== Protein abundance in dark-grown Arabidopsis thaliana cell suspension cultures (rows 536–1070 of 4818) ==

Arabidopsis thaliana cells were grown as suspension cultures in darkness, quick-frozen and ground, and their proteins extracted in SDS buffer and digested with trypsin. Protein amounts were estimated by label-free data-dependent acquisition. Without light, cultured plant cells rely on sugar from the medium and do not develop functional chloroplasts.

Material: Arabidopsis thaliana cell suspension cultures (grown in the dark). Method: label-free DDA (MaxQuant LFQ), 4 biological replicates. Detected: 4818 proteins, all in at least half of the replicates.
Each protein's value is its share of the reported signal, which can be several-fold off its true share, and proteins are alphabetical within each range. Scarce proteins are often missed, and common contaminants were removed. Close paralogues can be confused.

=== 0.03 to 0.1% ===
Symbol	Description
ACBP4	Acyl-CoA-binding domain-containing protein 4
ADF3	Actin-depolymerizing factor 3
ADNT1	Mitochondrial adenine nucleotide transporter ADNT1
AIM1	Peroxisomal fatty acid beta-oxidation multifunctional protein AIM1
AK1	Aspartokinase 1, chloroplastic
ALDH12A1	Delta-1-pyrroline-5-carboxylate dehydrogenase 12A1, mitochondrial
AMC4	Metacaspase-4
AMY3	Alpha-amylase 3, chloroplastic
APP1	Aminopeptidase P1
ARA1	L-arabinokinase
At1g29880	Glycine--tRNA ligase, mitochondrial 1
AT1G70770.2	transmembrane protein (Protein of unknown function DUF2359%2C transmembrane)
At2g04520	Nucleic acid-binding%2C OB-fold-like protein
AT2G15860	BAT2 domain protein
At2g36580	Pyruvate kinase family protein
At2g37690	phosphoribosylaminoimidazole carboxylase%2C putative / AIR carboxylase
At3g02880	Probable inactive receptor kinase At3g02880
AT3G07720.1	Galactose oxidase/kelch repeat superfamily protein
AT3G08030	DNA-directed RNA polymerase subunit beta (Protein of unknown function%2C DUF642)
AT3G12050	Aha1 domain-containing protein
At3g12800	Peroxisomal 2,4-dienoyl-CoA reductase [(3E)-enoyl-CoA-producing]
AT3G18280	Bifunctional inhibitor/lipid-transfer protein/seed storage 2S albumin superfamily protein
AT3G60450	Phosphoglycerate mutase family protein
AT3G62360	Carbohydrate-binding-like fold
At4g13780	Methionine--tRNA ligase, cytoplasmic
At4g17830	Acetylornithine deacetylase
At4g18440	L-Aspartase-like family protein
AT4G19880	Glutathione S-transferase family protein
AT4G21580	oxidoreductase%2C zinc-binding dehydrogenase family protein
At5g13200	GEM-like protein 5
AT5G20950	Glycosyl hydrolase family protein
AT5G36210.1	alpha/beta-Hydrolases superfamily protein
AT5G38530.1	tryptophan synthase beta type 2
At5g47030	ATP synthase subunit delta', mitochondrial
At5g58330	Malate dehydrogenase [NADP], chloroplastic
BAS1	2-Cys peroxiredoxin BAS1, chloroplastic
BCCP1	Biotin carboxyl carrier protein of acetyl-CoA carboxylase 1, chloroplastic
BOB1	Protein BOBBER 1
CAD1	Probable cinnamyl alcohol dehydrogenase 1
CARB	Carbamoyl phosphate synthase arginine-specific large chain, chloroplastic
CAT2	Catalase-2
CCD1	Carotenoid 9,10(9',10')-cleavage dioxygenase 1
CDKA-1	Cyclin-dependent kinase A-1
CHC1	Clathrin heavy chain 1
CLO	110 kDa U5 small nuclear ribonucleoprotein component CLO
CML13	Probable calcium-binding protein CML13
CPK11	Calcium-dependent protein kinase 11
CSN5A	COP9 signalosome complex subunit 5a
CSY3	Citrate synthase 3, peroxisomal
CYP18-3	Peptidyl-prolyl cis-trans isomerase CYP18-3
CYP20-3	Peptidyl-prolyl cis-trans isomerase CYP20-3, chloroplastic
DHAR2	Glutathione S-transferase DHAR2
DHQS	3-dehydroquinate synthase, chloroplastic
DRP2B	Dynamin-2B
E1 ALPHA	Pyruvate dehydrogenase E1 component subunit alpha-1, mitochondrial
ECA4	Calcium-transporting ATPase 4, endoplasmic reticulum-type
EIF(ISO)4G1	Eukaryotic translation initiation factor isoform 4G-1
EIF4A3	Eukaryotic initiation factor 4A-III homolog
EIF4G	Eukaryotic translation initiation factor 4G
EMB1027	Arginine--tRNA ligase, chloroplastic/mitochondrial
EMB1144	Chorismate synthase, chloroplastic
EMB1796	Pentatricopeptide repeat-containing protein At3g49240, mitochondrial
EPSIN1	Clathrin interactor EPSIN 1
FD3	Ferredoxin-3, chloroplastic
FQR1	NAD(P)H dehydrogenase (quinone) FQR1
FSD1	Superoxide dismutase [Fe] 1, chloroplastic
GDCST	Aminomethyltransferase, mitochondrial
GEP	Probable glutamyl endopeptidase, chloroplastic
GH3.15	Indole-3-acetic acid-amido synthetase GH3.15
GLYR1	Glyoxylate/succinic semialdehyde reductase 1
GRF7	14-3-3-like protein GF14 nu
GSTF10	Glutathione S-transferase F10
GSTZ1	Glutathione S-transferase Z1
GWD3	Phosphoglucan, water dikinase, chloroplastic
HDT1	Histone deacetylase HDT1
HEMB1	Delta-aminolevulinic acid dehydratase 1, chloroplastic
HS1	Stress-response A/B barrel domain-containing protein HS1
HSP70-4	Heat shock 70 kDa protein 4
IBI1	Aspartate--tRNA ligase 2, cytoplasmic
IBR3	Probable acyl-CoA dehydrogenase IBR3
IPP1	Isopentenyl-diphosphate Delta-isomerase I, chloroplastic
KDSA1	2-dehydro-3-deoxyphosphooctonate aldolase 1
LACS4	Long chain acyl-CoA synthetase 4
LAP2	Leucine aminopeptidase 2, chloroplastic
LTA3	Dihydrolipoyllysine-residue acetyltransferase component 1 of pyruvate dehydrogenase complex, mitochondrial
MORF8	Multiple organellar RNA editing factor 8, chloroplastic/mitochondrial
MSR2	Protein MANNAN SYNTHESIS-RELATED 2
NIT3	Nitrilase 3
OOP	Organellar oligopeptidase A, chloroplastic/mitochondrial
OST48	Dolichyl-diphosphooligosaccharide--protein glycosyltransferase 48 kDa subunit
OTC	Ornithine transcarbamylase, chloroplastic
OXP1	5-oxoprolinase 1
PAB8	Polyadenylate-binding protein 8
PER34	Peroxidase 34
PFK5	ATP-dependent 6-phosphofructokinase 5, chloroplastic
PHB1	Prohibitin-1, mitochondrial
PHS1	Alpha-glucan phosphorylase 1
PMDH1	Malate dehydrogenase 1, peroxisomal
PP2A4	Serine/threonine-protein phosphatase PP2A-4 catalytic subunit
PVA12	Vesicle-associated protein 1-2
PYD2	Dihydropyrimidinase
QCR6-1	Cytochrome b-c1 complex subunit 6-1, mitochondrial
QCR7-2	Cytochrome b-c1 complex subunit 7-2, mitochondrial
QCR9	Cytochrome b-c1 complex subunit 9, mitochondrial
RABA1C	Ras-related protein RABA1c
RABG3F	Ras-related protein RABG3f
RABH1B	Ras-related protein RABH1b
RBCS-1A	Ribulose bisphosphate carboxylase small subunit 1A, chloroplastic
RGP1	UDP-arabinopyranose mutase 1
RHM1	Trifunctional UDP-glucose 4,6-dehydratase/UDP-4-keto-6-deoxy-D-glucose 3,5-epimerase/UDP-4-keto-L-rhamnose-reductase RHM1
RPL13AA	Large ribosomal subunit protein uL13z
RPL35A	Large ribosomal subunit protein uL29z
RPN10	26S proteasome non-ATPase regulatory subunit 4 homolog
RPN3A	26S proteasome non-ATPase regulatory subunit 3 homolog A
RPN5A	26S proteasome non-ATPase regulatory subunit 12 homolog A
RPN7	26S proteasome non-ATPase regulatory subunit 6 homolog
RPP1A	Large ribosomal subunit protein P1w
RPP1C	Large ribosomal subunit protein P1y
RPP2E	Large ribosomal subunit protein P2v
RPS16C	Small ribosomal subunit protein uS9x
RPS23B/RPS23A	Small ribosomal subunit protein uS12y
RPS24A	Small ribosomal subunit protein eS24z
RPS2B/RPS2A	Small ribosomal subunit protein uS5y/uS5u/uS5v
RPS6A	Small ribosomal subunit protein eS6z
SDH2-2	Succinate dehydrogenase [ubiquinone] iron-sulfur subunit 2, mitochondrial
SFGH	S-formylglutathione hydrolase
SKD1	Protein SUPPRESSOR OF K(+) TRANSPORT GROWTH DEFECT 1
SLY1	SEC1 family transport protein SLY1
THI1	Thiamine thiazole synthase, chloroplastic
TIM8	Mitochondrial import inner membrane translocase subunit TIM8
TIM9	Mitochondrial import inner membrane translocase subunit TIM9
TSB1	Tryptophan synthase beta chain 1, chloroplastic
TUBB6	Tubulin beta-6 chain
UBP14	Ubiquitin carboxyl-terminal hydrolase 14
UMK3	UMP-CMP kinase 3
VCS	Enhancer of mRNA-decapping protein 4
VTC4	Inositol-phosphate phosphatase

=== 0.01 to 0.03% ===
Gene	Protein
5FCL	5-formyltetrahydrofolate cyclo-ligase, mitochondrial
AATP2	ADP,ATP carrier protein 2, chloroplastic
ABCF1	ABC transporter F family member 1
ABCF4	ABC transporter F family member 4
accD	Acetyl-coenzyme A carboxylase carboxyl transferase subunit beta, chloroplastic
ACLB-1	ATP-citrate synthase beta chain protein 1
ACS	Acetyl-coenzyme A synthetase, chloroplastic/glyoxysomal
ACT2/ACT8	Actin-2
ACX3	Acyl-coenzyme A oxidase 3, peroxisomal
ACX4	Acyl-coenzyme A oxidase 4, peroxisomal
AGO5	Protein argonaute 5
AHA1	ATPase 1, plasma membrane-type
AHASS2	Acetolactate synthase small subunit 2, chloroplastic
AIG2B	Protein AIG2 B
AIG2LB	AIG2-like protein B
AIP1-2	Actin-interacting protein 1-2
AKHSDH1	Bifunctional aspartokinase/homoserine dehydrogenase 1, chloroplastic
AKR4C10	Aldo-keto reductase family 4 member C10
AKR4C9	NADPH-dependent aldo-keto reductase, chloroplastic
ALAAT2	Alanine aminotransferase 2, mitochondrial
AOC3	Allene oxide cyclase 3, chloroplastic
AP1M2	AP-1 complex subunit mu-2
APA1	Aspartic proteinase A1
APS1	ATP sulfurylase 1, chloroplastic
ARGAH1	Arginase 1, mitochondrial
ASN3	Asparagine synthetase [glutamine-hydrolyzing] 3
AT1G04170	eukaryotic translation initiation factor 2 gamma subunit
AT1G12230	Aldolase superfamily protein
At1g15270	Translation machinery associated TMA7
At1g24360	3-oxoacyl-[acyl-carrier-protein] reductase, chloroplastic
At1g26850	Probable methyltransferase PMT2
AT1G29370	RNA polymerase II degradation factor-like protein (DUF1296)
AT1G42480	TLR4 regulator/MIR-interacting MSAP protein
At1g51560	Pyridoxamine 5-phosphate oxidase family protein
At1g51650	ATP synthase subunit epsilon, mitochondrial
At1g52360	Coatomer subunit beta'-2
At1g52670	Single hybrid motif superfamily protein
AT1G52730	Transducin/WD40 repeat-like superfamily protein
At1g53070	Lectin-like protein At1g53070
At1g55890	Small ribosomal subunit protein mS78 (rPPR3a)
At1g60070	AP-1 complex subunit gamma-2
At1g60690	Probable aldo-keto reductase 3
At1g66680	S-adenosyl-L-methionine-dependent methyltransferases superfamily protein
At1g71840	transducin family protein / WD-40 repeat family protein
At1g71950	Proteinase inhibitor%2C propeptide
At1g72550	Phenylalanine--tRNA ligase beta subunit, cytoplasmic
At1g73230	Nascent polypeptide-associated complex subunit beta
At1g80270	Pentatricopeptide repeat-containing protein At1g80270, mitochondrial
At2g03820	nonsense-mediated mRNA decay NMD3 family protein
AT2G04650	ADP-glucose pyrophosphorylase family protein
At2g18330	AAA-type ATPase family protein
AT2G19680	Mitochondrial ATP synthase subunit G protein
At2g19940	Probable N-acetyl-gamma-glutamyl-phosphate reductase, chloroplastic
At2g20490	H/ACA ribonucleoprotein complex subunit 3-like protein
AT2G21270	ubiquitin fusion degradation 1
At2g21640	marker for oxidative stress response protein
At2g22400	S-adenosyl-L-methionine-dependent methyltransferases superfamily protein
At2g25970	KH domain-containing protein
At2g35010	Thioredoxin O1, mitochondrial
At2g35605	SWIB/MDM2 domain superfamily protein
At2g37230	Large ribosomal subunit protein mL102 (rPPR5)
At2g39080	NAD(P)-binding Rossmann-fold superfamily protein
At2g39795	Uncharacterized protein At2g39795, mitochondrial
AT2G45990	ribosomal RNA small subunit methyltransferase G
At3g02760	Histidine--tRNA ligase, cytoplasmic
At3g03060	P-loop containing nucleoside triphosphate hydrolases superfamily protein
At3g08943	ARM repeat superfamily protein
AT3G11400	eukaryotic translation initiation factor 3G1
At3g17940	Galactose mutarotase-like superfamily protein
AT3G18860	transducin family protein / WD-40 repeat family protein
At3g20790	NAD(P)-binding Rossmann-fold superfamily protein
AT3G23600	alpha/beta-Hydrolases superfamily protein
At3g44330	M28 Zn-peptidase nicastrin
AT3G45190	SIT4 phosphatase-associated family protein
At3g45770	Enoyl-[acyl-carrier-protein] reductase, mitochondrial
At3g48140	B12D protein
At3g55800	Sedoheptulose-1,7-bisphosphatase, chloroplastic
AT3G56130	biotin/lipoyl attachment domain-containing protein
At3g56460	GroES-like zinc-binding alcohol dehydrogenase family protein
At3g58140	Phenylalanine--tRNA ligase, chloroplastic/mitochondrial
AT4G00860.1	monopolar spindle protein (DUF1138)
At4g09520	Cofactor-independent phosphoglycerate mutase
At4g09670	Uncharacterized oxidoreductase At4g09670
At4g10480	Nascent polypeptide-associated complex subunit alpha-like protein 4
At4g13360	3-hydroxyisobutyryl-CoA hydrolase-like protein 3, mitochondrial
AT4G15640	adenylyl cyclase
At4g20830	Berberine bridge enzyme-like 19
AT4G24270	EMBRYO DEFECTIVE 140
At4g27130/At1g54290	Protein translation factor SUI1 homolog 1
At4g29480	Mitochondrial ATP synthase subunit G protein
At4g30010	ATP-dependent RNA helicase
At4g32605	Mitochondrial glycoprotein family protein
AT4G37210	Tetratricopeptide repeat (TPR)-like superfamily protein
AT4G37370.1	cytochrome P450%2C family 81%2C subfamily D%2C polypeptide 8
At4g39280	Phenylalanine--tRNA ligase alpha subunit, cytoplasmic
At5g02240	Uncharacterized protein At5g02240
AT5G11500	coiled-coil protein
AT5G11580	Regulator of chromosome condensation (RCC1) family protein
At5g11680	classical AGP protein
At5g11810	rhomboid family protein
At5g11900	Translation initiation factor SUI1 family protein
At5g13850	Nascent polypeptide-associated complex subunit alpha-like protein 3
At5g16450	Putative 4-hydroxy-4-methyl-2-oxoglutarate aldolase 2
At5g16730	WEB family protein At5g16730, chloroplastic
AT5G17710.3	Co-chaperone GrpE family protein
AT5G19820.1	ARM repeat superfamily protein
AT5G21060	Glyceraldehyde-3-phosphate dehydrogenase-like family protein
At5g24710	Transducin/WD40 repeat-like superfamily protein
AT5G25754	RNA polymerase I-associated factor PAF67
At5g28840	GDP-mannose 3,5-epimerase
AT5G36230	ARM repeat superfamily protein
At5g38830	Cysteine--tRNA ligase 2, cytoplasmic
At5g39410	Probable mitochondrial saccharopine dehydrogenase-like oxidoreductase At5g39410
AT5G42220	Ubiquitin-like superfamily protein
At5g42570	B-cell receptor-associated 31-like protein
At5g43830	aluminum induced protein with YGL and LRDR motifs
At5g44320	Eukaryotic translation initiation factor 3 subunit 7 (eIF-3)
At5g46070	Guanylate-binding family protein
At5g52840	Probable NADH dehydrogenase [ubiquinone] 1 alpha subcomplex subunit 5, mitochondrial
AT5G53620	RNA polymerase II degradation factor
At5g53850	Probable bifunctional methylthioribulose-1-phosphate dehydratase/enolase-phosphatase E1
At5g57330	Galactose mutarotase-like superfamily protein
AT5G59840.1	Ras-related small GTP-binding family protein
At5g67630	P-loop containing nucleoside triphosphate hydrolases superfamily protein
ATJ2	Chaperone protein dnaJ 2
ATP4	ATP synthase protein MI25
BAG7	BAG family molecular chaperone regulator 7
BETAC-AD	Beta-adaptin-like protein C
BGLU15	Beta-glucosidase 15
BIP1	Heat shock 70 kDa protein BIP1
BPA1	Binding partner of ACD11 1
BRO1	Vacuolar-sorting protein BRO1
BTF3	Basic transcription factor 3
BXL7	Probable beta-D-xylosidase 7
CAT1	Catalase-1
CEQORH	Chloroplast envelope quinone oxidoreductase homolog
CGR2	Probable pectin methylesterase CGR2
CHLI1	Magnesium-chelatase subunit ChlI-1, chloroplastic
CHLP	Geranylgeranyl diphosphate reductase, chloroplastic
CINV1	Alkaline/neutral invertase CINV1
CIP1	COP1-interactive protein 1
CKA2	Casein kinase II subunit alpha-2
CLPC2	Chaperone protein ClpC2, chloroplastic
CML27	Probable calcium-binding protein CML27
COX5B-2	Cytochrome c oxidase subunit 5b-2, mitochondrial
COX6B-1	Cytochrome c oxidase subunit 6b-1
CPN10-2	10 kDa chaperonin 2, chloroplastic
CPN60B2	Chaperonin 60 subunit beta 2, chloroplastic
CRT2	Calreticulin-2
CSE	Caffeoylshikimate esterase
CSN3	COP9 signalosome complex subunit 3
CSN4	COP9 signalosome complex subunit 4
CSP1	Cold shock protein 1
CSP3	Cold shock domain-containing protein 3
CSY2	Citrate synthase 2, peroxisomal
CYP19-2	Peptidyl-prolyl cis-trans isomerase CYP19-2
CYP40	Peptidyl-prolyl cis-trans isomerase CYP40
CYP73A5	Trans-cinnamate 4-monooxygenase
CYTB5-D	Cytochrome B5 isoform D
DDI1	Protein DNA-DAMAGE INDUCIBLE 1
DEK4	DEK domain-containing chromatin-associated protein 4
DGS1	Protein DGS1, mitochondrial
DHAR1	Glutathione S-transferase DHAR1, mitochondrial
DHAR3	Glutathione S-transferase DHAR3, chloroplastic
DIM	Delta(24)-sterol reductase
DIT1	Dicarboxylate transporter 1, chloroplastic
DRP1A	Phragmoplastin DRP1A
DRT112	Plastocyanin major isoform, chloroplastic
ECH2	Enoyl-CoA hydratase 2, peroxisomal
ECHIA	Probable enoyl-CoA hydratase 1, peroxisomal
ECT2	YTH domain-containing protein ECT2
EFTS	Elongation factor Ts, mitochondrial
EIF4A1	Eukaryotic initiation factor 4A-1
EIF6-2	Eukaryotic translation initiation factor 6-2
EMB1467	NADH dehydrogenase [ubiquinone] iron-sulfur protein 1, mitochondrial
EMB2360	Glutathione reductase, chloroplastic
EMB3003	Dihydrolipoyllysine-residue acetyltransferase component 5 of pyruvate dehydrogenase complex, chloroplastic
EMB3004	Bifunctional 3-dehydroquinate dehydratase/shikimate dehydrogenase, chloroplastic
ENO3	Cytosolic enolase 3
ERD10	Dehydrin ERD10
ERD7	Protein EARLY-RESPONSIVE TO DEHYDRATION 7, chloroplastic
ETFA	Electron transfer flavoprotein subunit alpha, mitochondrial
EXL2	Protein EXORDIUM-like 2
EXLA3	Expansin-like A3
FAHD1	Oxaloacetate tautomerase FAHD1, mitochondrial
FAX1	Protein FATTY ACID EXPORT 1, chloroplastic
FAX3	Protein FATTY ACID EXPORT 3, chloroplastic
FER3	Ferritin-3, chloroplastic
FKBP12	Peptidyl-prolyl cis-trans isomerase FKBP12
FKBP15-2	Peptidyl-prolyl cis-trans isomerase FKBP15-2
FKBP53	Peptidyl-prolyl cis-trans isomerase FKBP53
FOLD2	Bifunctional protein FolD 2
FPS2	Farnesyl pyrophosphate synthase 2
FYPP1	Phytochrome-associated serine/threonine-protein phosphatase 1
GAL1	Galactokinase
GAMMACA2	Gamma carbonic anhydrase 2, mitochondrial
GEBPL	GLABROUS1 enhancer-binding protein-like
GGAT1	Glutamate--glyoxylate aminotransferase 1
GLB1	Nitrogen regulatory protein P-II homolog
GLO1	Glycolate oxidase 1
GLPK	Glycerol kinase
GLU2	Ferredoxin-dependent glutamate synthase 2, chloroplastic
GLX2-2	Hydroxyacylglutathione hydrolase cytoplasmic
GRF8	14-3-3-like protein G-BOX factor 14 kappa
GRP23	Pentatricopeptide repeat-containing protein At1g10270
GRXS15	Monothiol glutaredoxin-S15, mitochondrial
GYRA	DNA gyrase subunit A, chloroplastic/mitochondrial
HAG2	Histone acetyltransferase type B catalytic subunit
HIR1	Hypersensitive-induced response protein 1
HISN8	Histidinol dehydrogenase, chloroplastic
HIT4	Protein HEAT INTOLERANT 4
HLB1	Protein HLB1
HOP3	Hsp70-Hsp90 organizing protein 3
HPR2	Glyoxylate/hydroxypyruvate reductase A HPR2
HSBP	Heat shock factor-binding protein
HSP70-15	Heat shock 70 kDa protein 15
HSP70-2/HSP70-18	Heat shock 70 kDa protein 2
HSP70-7	Heat shock 70 kDa protein 7, chloroplastic
HSP90-3	Heat shock protein 90-3
HXK1	Hexokinase-1
IDH6	Isocitrate dehydrogenase [NAD] catalytic subunit 6, mitochondrial
IGPS	Indole-3-glycerol phosphate synthase, chloroplastic
ILA	Protein ILITYHIA
IMDH2	3-isopropylmalate dehydrogenase 2, chloroplastic
IMPA1	Importin subunit alpha-1
IMPA3	Importin subunit alpha-3
IPMS2	2-isopropylmalate synthase 2, chloroplastic
ISPH	4-hydroxy-3-methylbut-2-enyl diphosphate reductase, chloroplastic
ITPK1	Inositol-tetrakisphosphate 1-kinase 1
IVD	Isovaleryl-CoA dehydrogenase, mitochondrial
KAB1	Probable voltage-gated potassium channel subunit beta
KDSB	3-deoxy-manno-octulosonate cytidylyltransferase, mitochondrial
KPNB1	Importin subunit beta-1
LACS6	Long chain acyl-CoA synthetase 6, peroxisomal
LACS7	Long chain acyl-CoA synthetase 7, peroxisomal
LACS9	Long chain acyl-CoA synthetase 9, chloroplastic
LHCB5	Chlorophyll a-b binding protein CP26, chloroplastic
MAP2B	Methionine aminopeptidase 2B
MAP65-1	65-kDa microtubule-associated protein 1
MBF1A	Multiprotein-bridging factor 1a
MDN1	Midasin
MEFG2	Elongation factor G-2, mitochondrial
MMT1	Methionine S-methyltransferase
MORF5	Multiple organellar RNA editing factor 5, chloroplastic/mitochondrial
MSI2	WD-40 repeat-containing protein MSI2
MSI4	WD-40 repeat-containing protein MSI4
MSR4	Peptide methionine sulfoxide reductase A4, chloroplastic
MTHFR2	Methylenetetrahydrofolate reductase (NADH) 2
NADP-ME4	NADP-dependent malic enzyme 4, chloroplastic
NDB2	External alternative NAD(P)H-ubiquinone oxidoreductase B2, mitochondrial
NDB4	External alternative NAD(P)H-ubiquinone oxidoreductase B4, mitochondrial
NIFS1	Cysteine desulfurase, mitochondrial
NIFU5	NifU-like protein 5, mitochondrial
NMT1	Phosphoethanolamine N-methyltransferase 1
NOP5-1	Probable nucleolar protein 5-1
NRP1	NAP1-related protein 1
NRS/ER	Bifunctional dTDP-4-dehydrorhamnose 3,5-epimerase/dTDP-4-dehydrorhamnose reductase
NSP5	Thiohydroximate-O-sulfate sulfur/sulfate-lyase (nitrile-forming) NSP5
NTF2	Nuclear transport factor 2
NTF2A	Nuclear transport factor 2A
NUDT3	Nudix hydrolase 3
NUP50A	Nuclear pore complex protein NUP50A
ORP3C	Oxysterol-binding protein-related protein 3C
OTU2	OVARIAN TUMOR DOMAIN-containing deubiquitinating enzyme 2
P2	NADP-dependent alkenal double bond reductase P2
P5CSB	Delta-1-pyrroline-5-carboxylate synthase B
PAA1	Proteasome subunit alpha type-6-A
PAB2	Polyadenylate-binding protein 2
PAP6	Plastid-lipid-associated protein 6, chloroplastic
PAPP5	Serine/threonine-protein phosphatase 5
PAT	Bifunctional aspartate aminotransferase and glutamate/aspartate-prephenate aminotransferase
PATL4	Patellin-4
PBD2	Proteasome subunit beta type-2-B
PBE1	Proteasome subunit beta type-5-A
PBG1	Proteasome subunit beta type-4
PCS1	Glutathione gamma-glutamylcysteinyltransferase 1
PDH-E1 ALPHA	Pyruvate dehydrogenase E1 component subunit alpha-3, chloroplastic
PDIL2-3	Protein disulfide-isomerase 2-3
PFK7	ATP-dependent 6-phosphofructokinase 7
PGD1	6-phosphogluconate dehydrogenase, decarboxylating 1, chloroplastic
PGDH2	D-3-phosphoglycerate dehydrogenase 2, chloroplastic
PGI1	Glucose-6-phosphate isomerase 1, chloroplastic
PHB2	Prohibitin-2, mitochondrial
PMD2	Peroxisomal and mitochondrial division factor 2
PME3	Pectinesterase/pectinesterase inhibitor 3
PMM	Phosphomannomutase
PNSL5	Photosynthetic NDH subunit of lumenal location 5, chloroplastic
PORB	Protochlorophyllide reductase B, chloroplastic
PP2AB1	Serine/threonine protein phosphatase 2A 55 kDa regulatory subunit B alpha isoform
PPC3-1.2	Probable protein phosphatase 2C 20
PRS5	Ribose-phosphate pyrophosphokinase 5, chloroplastic
PS2	Inorganic pyrophosphatase 1
PSAT2	Phosphoserine aminotransferase 2, chloroplastic
PSL4	Glucosidase 2 subunit beta
PSL5	Probable glucan 1,3-alpha-glucosidase
PTP1	Protein-tyrosine-phosphatase PTP1
PUMY	Pseudouridine-5'-phosphate glycosidase
PUR5	Phosphoribosylformylglycinamidine cyclo-ligase, chloroplastic
PUR7	Phosphoribosylaminoimidazole-succinocarboxamide synthase, chloroplastic
PVA11	Vesicle-associated protein 1-1
PXM16	Insulin-degrading enzyme-like 1, peroxisomal
PYRB	Aspartate carbamoyltransferase, chloroplastic
QUA3	Probable pectin methyltransferase QUA3
RABC1	Ras-related protein RABC1
RABE1A	Ras-related protein RABE1a
RACK1C	Small ribosomal subunit protein RACK1x
RAD23D	Ubiquitin receptor RAD23d
RANGAP1	RAN GTPase-activating protein 1
RBP45C	Polyadenylate-binding protein RBP45C
RER4	Protein RETICULATA-RELATED 4, chloroplastic
RFNR1	Ferredoxin--NADP reductase, root isozyme 1, chloroplastic
RFNR2	Ferredoxin--NADP reductase, root isozyme 2, chloroplastic
RH6	DEAD-box ATP-dependent RNA helicase 6
RIN1	RuvB-like protein 1
RPL12C/RPL12A	Large ribosomal subunit protein bL12cx
RPL14A	Large ribosomal subunit protein eL14z
RPL19B	Large ribosomal subunit protein eL19z
RPL24B	Large ribosomal subunit protein eL24y
RPL27C	Large ribosomal subunit protein eL27x
RPL28C	Large ribosomal subunit protein eL28y
RPL37AC	Large ribosomal subunit protein eL43y
RPL37C/RPL37B/RPL37A	Large ribosomal subunit protein eL37x
RPL38A	Large ribosomal subunit protein eL38z/eL38y
RPL5B	Large ribosomal subunit protein uL18y
RPL6A	Large ribosomal subunit protein eL6z
RPL8C	Large ribosomal subunit protein uL2x
RPN11	26S proteasome non-ATPase regulatory subunit 14 homolog
RPN12A	26S proteasome non-ATPase regulatory subunit 8 homolog A
RPN2A	26S proteasome non-ATPase regulatory subunit 1 homolog A
RPN8A	26S proteasome non-ATPase regulatory subunit 7 homolog A
RPP1B	Large ribosomal subunit protein P1z
RPP2C	Large ribosomal subunit protein P2x
RPS10B	Small ribosomal subunit protein eS10y
RPS12C	Small ribosomal subunit protein eS12y
RPS19A	Small ribosomal subunit protein eS19z
RPS28A	Small ribosomal subunit protein eS28z/eS28y
RPS3AB	Small ribosomal subunit protein eS1y
RPS7A	Small ribosomal subunit protein eS7z
RTNLB4	Reticulon-like protein B4
SAM1	S-adenosylmethionine synthase 1
SBP1	Selenium-binding protein 1
SBT1.8	Subtilisin-like protease SBT1.8
SCPL45	Serine carboxypeptidase-like 45
SCPL49	Serine carboxypeptidase-like 49
SDH	Sorbitol dehydrogenase
SDH5	Succinate dehydrogenase subunit 5, mitochondrial
SE	Serrate RNA effector molecule
SEC10a	Exocyst complex component SEC10a
SEC13A	Protein transport protein SEC13 homolog A
SEC13B	Protein transport protein SEC13 homolog B
SEC23F	Protein transport protein SEC23 F
SEC24B	Protein transport protein SEC24 B
SGT1B	Protein SGT1 homolog B
SKP1A	SKP1-like protein 1A
SKU5	Monocopper oxidase-like protein SKU5
SMT2	24-methylenesterol C-methyltransferase 2
SOX	Sulfite oxidase
SPR1	Protein SPIRAL1
SPT16	FACT complex subunit SPT16
SS1	Starch synthase 1, chloroplastic/amyloplastic
SSL12	Protein STRICTOSIDINE SYNTHASE-LIKE 12
SUMO1	Small ubiquitin-related modifier 1
SUS4	Sucrose synthase 4
SVR3	Putative elongation factor TypA-like SVR3, chloroplastic
SYT1	Synaptotagmin-1
TBL39	Protein trichome birefringence-like 39
THA2	Probable low-specificity L-threonine aldolase 2
TIC40	Protein TIC 40, chloroplastic
TIF3F1	Eukaryotic translation initiation factor 3 subunit F
TIF3H1	Eukaryotic translation initiation factor 3 subunit H
TIF3K1	Eukaryotic translation initiation factor 3 subunit K
TIM13	Mitochondrial import inner membrane translocase subunit TIM13
TIM44-2	Mitochondrial import inner membrane translocase subunit TIM44-2
TIM50	Mitochondrial import inner membrane translocase subunit TIM50
TMN1	Transmembrane 9 superfamily member 1
TOC132	Translocase of chloroplast 132, chloroplastic
TOL1	TOM1-like protein 1
TPL	Protein TOPLESS
TPS7	Probable alpha,alpha-trehalose-phosphate synthase [UDP-forming] 7
TSA1	Tryptophan synthase alpha chain, chloroplastic
TSN2	Ribonuclease TUDOR 2
TWN2	Valine--tRNA ligase, mitochondrial 1
UCRQ-2/UCRQ-1	Cytochrome b-c1 complex subunit 8-2, mitochondrial
UCRY	Cytochrome b-c1 complex subunit 10, mitochondrial
UEV1C	Ubiquitin-conjugating enzyme E2 variant 1C
UGGT	UDP-glucose:glycoprotein glucosyltransferase
UKL1	Uridine/cytidine kinase UKL1, chloroplastic
UXS2	UDP-glucuronic acid decarboxylase 2
VEP1	3-oxo-Delta(4,5)-steroid 5-beta-reductase
VHA-D	V-type proton ATPase subunit D
VHA-d2	V-type proton ATPase subunit d2
VHA-H	V-type proton ATPase subunit H
WHY3	Single-stranded DNA-binding protein WHY3, chloroplastic
XK2	Xylulose kinase 2
XPO1	Protein EXPORTIN 1A
XYLA	Xylose isomerase
Y14	RNA-binding protein Y14
YMF19	ATP synthase protein YMF19